CPXM2, Carboxypeptidase X, M14 family member 2 in Equus caballus

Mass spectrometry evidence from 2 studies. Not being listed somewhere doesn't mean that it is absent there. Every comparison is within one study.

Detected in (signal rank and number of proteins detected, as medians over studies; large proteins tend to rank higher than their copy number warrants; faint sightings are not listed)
  common digital extensor tendon; rank 680 of 3800 (1 study)
  superficial digital flexor tendon; rank 1000 of 4600 (1 study)
  deep digital flexor tendon; rank 1200 of 3900 (1 study)
  articular cartilage; rank 1600 of 3000 (1 study)

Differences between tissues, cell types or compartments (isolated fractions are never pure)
  deep digital flexor tendon vs common digital extensor tendon — Equus caballus — 2.1× lower (n=19)
  superficial digital flexor tendon vs common digital extensor tendon — Equus caballus — 1.7× lower (n=19)